SORD, Sorbitol dehydrogenase in Canis lupus

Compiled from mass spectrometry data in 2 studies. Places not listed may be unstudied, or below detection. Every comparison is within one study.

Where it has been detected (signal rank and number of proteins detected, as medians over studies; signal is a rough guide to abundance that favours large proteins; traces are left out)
• cerebrospinal fluid; no. 530 of 1000 (1 study)

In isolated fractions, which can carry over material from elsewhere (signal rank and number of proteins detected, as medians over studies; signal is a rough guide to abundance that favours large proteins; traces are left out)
• ileum, mucus; no. 79 of 3100 (1 study)
• jejunum, mucus; no. 200 of 3500 (1 study)
• duodenum, mucus; no. 420 of 3300 (1 study)
• cerebrospinal fluid, extracellular vesicles; no. 290 of 1300 (1 study)
• proximal colon, mucus; no. 490 of 3200 (1 study)
• distal colon, mucus; no. 560 of 3600 (1 study)
• cecum, mucus; no. 520 of 2700 (1 study)

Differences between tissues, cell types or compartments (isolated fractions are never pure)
• SEC fraction 3 (EV-enriched) vs intact CSF — pooled cerebrospinal fluid from dogs — 13× higher (n=3)
• SEC fraction 3 vs SEC fraction 4 — pooled cerebrospinal fluid from dogs — 13× higher (n=3)
• SEC fraction 3 vs SEC fraction 5 — pooled cerebrospinal fluid from dogs — 73× higher (n=3)